LPC P-16:0

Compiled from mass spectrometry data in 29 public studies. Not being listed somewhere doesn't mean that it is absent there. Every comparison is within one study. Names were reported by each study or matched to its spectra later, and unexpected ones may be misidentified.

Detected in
* blood plasma (Mus musculus) [5 studies]
* blood serum (Homo sapiens) [4 studies]
* blood plasma (Homo sapiens) [3 studies]
* HT-1080 cells (Homo sapiens) [2 studies]
* feces (Mus musculus) [2 studies]
* right ventricle (Ovis aries) [2 studies]
* SKOV3IP1 cells (Homo sapiens) [1 study]
* subcutaneous adipose tissue (Homo sapiens) [1 study]
* visceral adipose tissue (Homo sapiens) [1 study]
* aortic valve (Homo sapiens) [1 study]
* heart (Mus musculus) [1 study]
* heart ventricle (Mus musculus) [1 study]
* cerebral cortex (Mus musculus) [1 study]
* CD8+ T cells (Mus musculus) [1 study]

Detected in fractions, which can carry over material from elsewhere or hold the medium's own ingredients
* skeletal muscle, mitochondria (Homo sapiens) [1 study]
* heart, mitochondria (Mus musculus) [1 study]
* kidney cortex, mitochondria (Rattus norvegicus) [1 study]

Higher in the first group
* pansteatitis vs healthy, in males — adipose tissue of wild-caught male Mozambique tilapia from Loskop Dam — 5.7x (n=9)
* fibrotic vs mildly diseased section — tricuspid aortic valve tissue from female patients with fibro-calcific aortic valve disease — 4.2x (n=6)
* calcific vs mildly diseased section — tricuspid aortic valve tissue from female patients with fibro-calcific aortic valve disease — 5.9x (n=6)
* calcific vs mildly diseased section — tricuspid aortic valve tissue from male patients with fibro-calcific aortic valve disease — 3.6x (n=8)
* calcific vs mildly diseased section — bicuspid aortic valve tissue from female patients with fibro-calcific aortic valve disease — 3.5x (n=4)
* calcific vs mildly diseased section — bicuspid aortic valve tissue from male patients with fibro-calcific aortic valve disease — 4.5x (n=4)
* isoproterenol-induced myocardial ischemia vs control — plasma of male Sprague-Dawley rats — 1.8x (n=6)
* alkylglycerol diet vs standard chow, in dilated cardiomyopathy — blood plasma of 26-week-old female mice — 1.6x (n=7)
* alkylglycerol diet vs standard chow, in dilated cardiomyopathy — blood plasma of 26-week-old male mice — 1.5x (n=8)
* 30 h after C. difficile challenge vs before challenge — cecal content of cefoperazone-treated adult C57BL/6 mice — 6.5x (n=7)
* alkylglycerol diet vs standard chow, in dilated cardiomyopathy — ventricles of 26-week-old female mice — 1.6x (n=7)
* alkylglycerol diet vs standard chow, in dilated cardiomyopathy — ventricles of 26-week-old male mice — 1.6x (n=8)

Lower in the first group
* streptozotocin-induced diabetes (16 weeks) vs non-diabetic vehicle — blood plasma of adult male FVB/NJ mice — 1.5x (n=6)
* specific-pathogen-free microbiota vs germ-free — feces of adult C57BL/6 mice — 3x (n=6)
* infarct region 3 days after ischemia/reperfusion vs sham control — left ventricle heart tissue of mice — 1.6x (n=6)
* dilated cardiomyopathy vs non-transgenic, both on standard chow — ventricles of 26-week-old female mice — 1.9x (n=8)
* dilated cardiomyopathy vs non-transgenic, both on standard chow — ventricles of 26-week-old male mice — 1.6x (n=7)